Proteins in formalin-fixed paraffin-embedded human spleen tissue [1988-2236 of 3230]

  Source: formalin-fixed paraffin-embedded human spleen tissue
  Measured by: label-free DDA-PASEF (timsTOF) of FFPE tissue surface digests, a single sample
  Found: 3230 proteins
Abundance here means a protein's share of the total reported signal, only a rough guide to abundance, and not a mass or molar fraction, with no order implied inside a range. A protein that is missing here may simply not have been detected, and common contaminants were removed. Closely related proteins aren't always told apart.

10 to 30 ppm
gene	protein name
ACAP2	Arf-GAP with coiled-coil, ANK repeat and PH domain-containing protein 2
ADGRB2	Adhesion G protein-coupled receptor B2
AGO1	Protein argonaute-1
AIFM1	Apoptosis-inducing factor 1, mitochondrial
ANP32B	Acidic leucine-rich nuclear phosphoprotein 32 family member B
ARHGAP15	Rho GTPase-activating protein 15
ARHGAP6	Rho GTPase-activating protein 6
ARHGEF12	Rho guanine nucleotide exchange factor 12
ARL8A	ADP-ribosylation factor-like protein 8A
ARMCX2	Armadillo repeat-containing X-linked protein 2
ARPIN	Arpin
ARPP19	cAMP-regulated phosphoprotein 19
ATF7IP	Activating transcription factor 7-interacting protein 1
ATP2A2	Sarcoplasmic/endoplasmic reticulum calcium ATPase 2
ATP2B3	Plasma membrane calcium-transporting ATPase 3
ATP5ME	ATP synthase F(0) complex subunit e, mitochondrial
ATP6V1E2	V-type proton ATPase subunit E 2
AZGP1	Zinc-alpha-2-glycoprotein
BCAR1	Breast cancer anti-estrogen resistance protein 1
BCAS2	Pre-mRNA-splicing factor SPF27
BOP1	Ribosome biogenesis protein BOP1
BPNT1	3'(2'),5'-bisphosphate nucleotidase 1
C1QB	Complement C1q subcomponent subunit B
C4B	Complement C4-B
CAP2	Adenylyl cyclase-associated protein 2
CBFB	Core-binding factor subunit beta
CCDC137	Coiled-coil domain-containing protein 137
CCNK	Cyclin-K
CCS	Copper chaperone for superoxide dismutase
CD72	B-cell differentiation antigen CD72
CD84	SLAM family member 5
CDC40	Pre-mRNA-processing factor 17
CDK9	Cyclin-dependent kinase 9
CES1P1	Putative inactive carboxylesterase 4
CFDP1	Craniofacial development protein 1
CLIC5	Chloride intracellular channel protein 5
COMMD10	COMM domain-containing protein 10
CPNE3	Copine-3
CREBBP	CREB-binding protein
CRTC3	CREB-regulated transcription coactivator 3
CTCF	Transcriptional repressor CTCF
DDRGK1	DDRGK domain-containing protein 1
DENND2B	DENN domain-containing protein 2B
DHRS7	Dehydrogenase/reductase SDR family member 7
DHX38	Pre-mRNA-splicing factor ATP-dependent RNA helicase PRP16
DOCK10	Dedicator of cytokinesis protein 10
DPM1	Dolichol-phosphate mannosyltransferase subunit 1
DPP9	Dipeptidyl peptidase 9
DYNLRB1	Dynein light chain roadblock-type 1
EBNA1BP2	Probable rRNA-processing protein EBP2
ECHDC1	Ethylmalonyl-CoA decarboxylase
EEFSEC	Selenocysteine-specific elongation factor
EIF3I	Eukaryotic translation initiation factor 3 subunit I
ENY2	Transcription and mRNA export factor ENY2
EVI2B	Protein EVI2B
EXOC2	Exocyst complex component 2
EXOC4	Exocyst complex component 4
F2	Prothrombin
FEN1	Flap endonuclease 1
FGD2	FYVE, RhoGEF and PH domain-containing protein 2
FLNC	Filamin-C
FLOT2	Flotillin-2
FRG1	Protein FRG1
FXR1	RNA-binding protein FXR1
GCA	Grancalcin
GGCT	Gamma-glutamylcyclotransferase
GGT1	Glutathione hydrolase 1 proenzyme
GGT2P	Inactive glutathione hydrolase 2
GGT3P	Putative glutathione hydrolase 3 proenzyme
GMIP	GEM-interacting protein
GMPPB	Mannose-1-phosphate guanylyltransferase catalytic subunit beta
GNAI1	Guanine nucleotide-binding protein G(i) subunit alpha-1
GNAI3	Guanine nucleotide-binding protein G(i) subunit alpha-3
GNL1	Guanine nucleotide-binding protein-like 1
GOLM1	Golgi membrane protein 1
GOLM2	Protein GOLM2
GPX3	Glutathione peroxidase 3
GRK2	Beta-adrenergic receptor kinase 1
GSTM2	Glutathione S-transferase Mu 2
GTF2F2	General transcription factor IIF subunit 2
HLA-DPB1	HLA class II histocompatibility antigen, DP beta 1 chain
HSD17B10	3-hydroxyacyl-CoA dehydrogenase type-2
ICAM2	Intercellular adhesion molecule 2
IGBP1	Immunoglobulin-binding protein 1
IGF2R	Cation-independent mannose-6-phosphate receptor
IGKV4-1	Immunoglobulin kappa variable 4-1
IQGAP2	Ras GTPase-activating-like protein IQGAP2
ITGAV	Integrin alpha-V
JPT1	Jupiter microtubule associated homolog 1
KLC4	Kinesin light chain 4
KPNA3	Importin subunit alpha-4
LCK	Tyrosine-protein kinase Lck
LGALS9B	Galectin-9B
LGALS9C	Galectin-9C
LHPP	Phospholysine phosphohistidine inorganic pyrophosphate phosphatase
LIG1	DNA ligase 1
LIMD1	LIM domain-containing protein 1
LMAN2	Vesicular integral-membrane protein VIP36
LUZP1	Leucine zipper protein 1
LYAR	Cell growth-regulating nucleolar protein
LZTFL1	Leucine zipper transcription factor-like protein 1
MARK2	Serine/threonine-protein kinase MARK2
MBD1	Methyl-CpG-binding domain protein 1
METTL26	Methyltransferase-like 26
MPG	DNA-3-methyladenine glycosylase
MPHOSPH8	M-phase phosphoprotein 8
MRC1	Macrophage mannose receptor 1
MRPL4	Large ribosomal subunit protein uL4m
MTA1	Metastasis-associated protein MTA1
MYADM	Myeloid-associated differentiation marker
MYO1E	Unconventional myosin-Ie
NCEH1	Neutral cholesterol ester hydrolase 1
NCKAP1L	Nck-associated protein 1-like
NDUFA7	NADH dehydrogenase [ubiquinone] 1 alpha subcomplex subunit 7
NDUFS1	NADH-ubiquinone oxidoreductase 75 kDa subunit, mitochondrial
NFASC	Neurofascin
NFIA	Nuclear factor 1 A-type
NFYB	Nuclear transcription factor Y subunit beta
NME2	Nucleoside diphosphate kinase B
NQO2	Ribosyldihydronicotinamide dehydrogenase [quinone]
NT5C	5'(3')-deoxyribonucleotidase, cytosolic type
NT5DC1	5'-nucleotidase domain-containing protein 1
NUDCD2	NudC domain-containing protein 2
NUP133	Nuclear pore complex protein Nup133
OARD1	ADP-ribose glycohydrolase OARD1
OAS2	2'-5'-oligoadenylate synthase 2
OGA	Protein O-GlcNAcase
OGT	UDP-N-acetylglucosamine--peptide N-acetylglucosaminyltransferase 110 kDa subunit
ORM1	Alpha-1-acid glycoprotein 1
P4HA1	Prolyl 4-hydroxylase subunit alpha-1
PAFAH1B2	Platelet-activating factor acetylhydrolase IB subunit alpha2
PAWR	PRKC apoptosis WT1 regulator protein
PCBP2	Poly(rC)-binding protein 2
PCYT1A	Choline-phosphate cytidylyltransferase A
PCYT2	Ethanolamine-phosphate cytidylyltransferase
PDIA5	Protein disulfide-isomerase A5
PGM5	Phosphoglucomutase-like protein 5
PHC3	Polyhomeotic-like protein 3
PHF3	PHD finger protein 3
PHF8	Histone lysine demethylase PHF8
POGZ	Pogo transposable element with ZNF domain
POLR1G	DNA-directed RNA polymerase I subunit RPA34
POU2F1	POU domain, class 2, transcription factor 1
PPIG	Peptidyl-prolyl cis-trans isomerase G
PPIL2	RING-type E3 ubiquitin-protein ligase PPIL2
PPME1	Protein phosphatase methylesterase 1
PPP1R2B	Protein phosphatase inhibitor 2 family member B
PPP1R2P1	Putative protein phosphatase inhibitor 2-like protein 1
PPP2R2A	Serine/threonine-protein phosphatase 2A 55 kDa regulatory subunit B alpha isoform
PPP3CA	Protein phosphatase 3 catalytic subunit alpha
PPP5C	Serine/threonine-protein phosphatase 5
PRAF2	PRA1 family protein 2
PRCP	Lysosomal Pro-X carboxypeptidase
PRKRIP1	PRKR-interacting protein 1
PRRC1	Protein PRRC1
PSMD9	26S proteasome non-ATPase regulatory subunit 9
PTRHD1	Putative peptidyl-tRNA hydrolase PTRHD1
PYCARD	Apoptosis-associated speck-like protein containing a CARD
RAB11FIP1	Rab11 family-interacting protein 1
RAB27B	Ras-related protein Rab-27B
RAB4B	Ras-related protein Rab-4B
RABEP1	Rab GTPase-binding effector protein 1
RABEP2	Rab GTPase-binding effector protein 2
RAE1	mRNA export factor RAE1
RAI1	Retinoic acid-induced protein 1
RANGAP1	Ran GTPase-activating protein 1
RBM34	RNA-binding protein 34
REL	Proto-oncogene c-Rel
REPS1	RalBP1-associated Eps domain-containing protein 1
RFC1	Replication factor C subunit 1
RGS14	Regulator of G-protein signaling 14
RIC8A	Chaperone Ric-8A
RNF20	E3 ubiquitin-protein ligase BRE1A
RNF214	RING finger protein 214
RPA3	Replication protein A 14 kDa subunit
RPL30	Large ribosomal subunit protein eL30
RPS6KA1	Ribosomal protein S6 kinase alpha-1
RRAS	Ras-related protein R-Ras
RRP12	RRP12-like protein
RSRC2	Arginine/serine-rich coiled-coil protein 2
SAP18	Histone deacetylase complex subunit SAP18
SCLY	Selenocysteine lyase
SCYL1	N-terminal kinase-like protein
SDHA	Succinate dehydrogenase [ubiquinone] flavoprotein subunit, mitochondrial
SEC24B	Protein transport protein Sec24B
SEC61G	Protein transport protein Sec61 subunit gamma
SEMA7A	Semaphorin-7A
SERPINC1	Antithrombin-III
SERPINF1	Pigment epithelium-derived factor
SETD1A	Histone-lysine N-methyltransferase SETD1A
SF3B6	Splicing factor 3B subunit 6
SGCD	Delta-sarcoglycan
SH2D1A	SH2 domain-containing protein 1A
SH3GLB2	Endophilin-B2
SHC1	SHC-transforming protein 1
SLAIN2	SLAIN motif-containing protein 2
SLC2A3	Solute carrier family 2, facilitated glucose transporter member 3
SLIRP	SRA stem-loop-interacting RNA-binding protein, mitochondrial
SMAD2	Mothers against decapentaplegic homolog 2
SMARCA4	SWI/SNF-related matrix-associated actin-dependent regulator of chromatin subfamily A member 4
SNTB1	Beta-1-syntrophin
SSR4	Translocon-associated protein subunit delta
STRN3	Striatin-3
STX5	Syntaxin-5
STXBP3	Syntaxin-binding protein 3
SUGP2	SURP and G-patch domain-containing protein 2
SYNM	Synemin
SYTL1	Synaptotagmin-like protein 1
TAF4	Transcription initiation factor TFIID subunit 4
TFE3	Transcription factor E3
TFIP11	Tuftelin-interacting protein 11
TFRC	Transferrin receptor protein 1
TGFB1	Transforming growth factor beta-1 proprotein
THOC2	THO complex subunit 2
TIA1	Cytotoxic granule associated RNA binding protein TIA1
TKFC	Triokinase/FMN cyclase
TMEM205	Transmembrane protein 205
TNPO1	Transportin-1
TRAF3IP3	TRAF3-interacting JNK-activating modulator
TRIP10	Cdc42-interacting protein 4
TRMT1L	tRNA (guanine(27)-N(2))-dimethyltransferase
TRPV2	Transient receptor potential cation channel subfamily V member 2
TUBB2B	Tubulin beta-2B chain
TXNDC12	Thioredoxin domain-containing protein 12
TXNL1	Thioredoxin-like protein 1
TXNRD1	Thioredoxin reductase 1, cytoplasmic
UBA7	Ubiquitin-like modifier-activating enzyme 7
UBASH3B	Ubiquitin-associated and SH3 domain-containing protein B
UBQLN2	Ubiquilin-2
UBXN6	UBX domain-containing protein 6
USP15	Ubiquitin carboxyl-terminal hydrolase 15
VAV1	Proto-oncogene vav
VCAN	Versican core protein
VPS13C	Intermembrane lipid transfer protein VPS13C
VPS4A	Vacuolar protein sorting-associated protein 4A
VSIR	V-type immunoglobulin domain-containing suppressor of T-cell activation
WASH2P	WAS protein family homolog 2
WASH3P	Putative WAS protein family homolog 3
WASHC1	WASH complex subunit 1
WDR70	WD repeat-containing protein 70
WDR82	WD repeat-containing protein 82
XPC	DNA repair protein complementing XP-C cells
XPO1	Exportin-1
ZC3H14	Zinc finger CCCH domain-containing protein 14
ZC3H18	Zinc finger CCCH domain-containing protein 18
ZMYND8	MYND-type zinc finger-containing chromatin reader ZMYND8
ZNF384	Zinc finger protein 384
ZNF622	Cytoplasmic 60S subunit biogenesis factor ZNF622
ZNF830	Zinc finger protein 830